rpmD (Large ribosomal subunit protein uL30), Pseudomonas aeruginosa [Q9HWF3]

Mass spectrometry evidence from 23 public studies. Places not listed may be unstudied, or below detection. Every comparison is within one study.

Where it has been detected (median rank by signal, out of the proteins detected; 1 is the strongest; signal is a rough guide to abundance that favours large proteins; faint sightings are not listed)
* intracellular in epithelial cells (Pseudomonas aeruginosa with Homo sapiens) — no. 72 of 4200 (1 study)
* cultured cells — no. 320 of 2700 (17 studies, middle half 210 to 440)
* cultured cells (Pseudomonas aeruginosa with Pseudomonas phage phiKZ) — no. 430 of 3000 (2 studies, 24 to 840)
* cultured cells (Pseudomonas aeruginosa with Pseudomonas phage WCHPA-P1) — no. 2100 of 3400 (1 study)

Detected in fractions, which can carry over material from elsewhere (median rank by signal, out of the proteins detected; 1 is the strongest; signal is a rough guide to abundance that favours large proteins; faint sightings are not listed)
* cultured cells, soluble fraction — no. 4 of 2200 (1 study)
* cultured cells, membranes — no. 62 of 2000 (2 studies, 52 to 73)

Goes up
* oxaborole-resistant mutant 10 vs wild type, in Pseudomonas aeruginosa cultured in LB medium to early stationary phase: 2.2x (n=4)
* oxaborole-resistant mutant 11 vs wild type, in Pseudomonas aeruginosa cultured in LB medium to early stationary phase: 2.4x (n=4)
* nutrient-replete growth vs 48 h nitrogen starvation, in Pseudomonas aeruginosa UCBPP-PA14 cells in MOPS minimal medium: 3.4x (n=4)

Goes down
* carbenicillin (4 h) vs untreated 4 h control, in Pseudomonas aeruginosa clinical isolate LESB58 grown in cation-adjusted Mueller-Hinton broth: 1.5x (n=4)
* 6 h vs 1 h of growth, in Pseudomonas aeruginosa PA14 liquid cultures: 1.9x (n=4)
* 10 h vs 1 h of growth, in Pseudomonas aeruginosa PA14 liquid cultures: 2.7x (n=4)